**Arpc3A (Actin-related protein 2/3 complex subunit 3) in Drosophila melanogaster [Q9VF28]**

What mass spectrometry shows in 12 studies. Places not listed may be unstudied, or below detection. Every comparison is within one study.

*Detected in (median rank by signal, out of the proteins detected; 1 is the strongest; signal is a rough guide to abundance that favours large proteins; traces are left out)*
* S2 cells; no. 620 of 1400 (1 study)
* S2 cells (Drosophila melanogaster with Cricket paralysis virus); no. 620 of 1400 (1 study)
* head; no. 2000 of 5300 (3 studies, 1200 to 2900)
* S2R+ cells; no. 2000 of 4200 (1 study)
* midgut; no. 1500 of 2400 (1 study)
* testis; no. 2600 of 5700 (1 study)
* prepupa; no. 3900 of 6900 (1 study)

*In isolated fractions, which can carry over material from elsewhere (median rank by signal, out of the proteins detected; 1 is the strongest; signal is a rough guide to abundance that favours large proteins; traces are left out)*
* L2-4 cells, cytoplasm; no. 380 of 3300 (1 study)
* L2-4 cells, membranes; no. 510 of 3900 (1 study)
* L2-4 cells, soluble nuclear extract; no. 610 of 3800 (1 study)
* L2-4 cells, chromatin; no. 870 of 3400 (1 study)
* Kc167 cells, nucleus; no. 1000 of 3600 (1 study)

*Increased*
* P. entomophila infection (16 h) vs uninfected, in dissected guts of adult female Drosophila melanogaster: 1.6x (n=5)

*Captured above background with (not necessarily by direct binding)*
* Myc::Ecd wild-type pull-down vs mock, in anti-Myc immunoprecipitates from Drosophila melanogaster S2 cells: 3x (n=4)
* Myc::Ecd del34 pull-down vs mock, in anti-Myc immunoprecipitates from Drosophila melanogaster S2 cells: 4.2x (n=4)